**ATP synthase subunit delta', mitochondrial (LOC107943053) in Gossypium hirsutum [A0A1U8N394]**

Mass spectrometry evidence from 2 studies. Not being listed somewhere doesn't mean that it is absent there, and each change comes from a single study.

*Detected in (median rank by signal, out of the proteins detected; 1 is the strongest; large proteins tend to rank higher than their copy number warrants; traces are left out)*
* anther	#220 of 3100 (1 study)
* pollen, tetrad stage	#610 of 4400 (1 study)
* leaf	#520 of 3000 (1 study)
* mature pollen	#650 of 4400 (1 study)
* pollen	#460 of 810 (1 study)
* pollen, uninucleate microspore stage	#1300 of 4400 (1 study)
* pollen, binucleate microspore stage	#1600 of 4500 (1 study)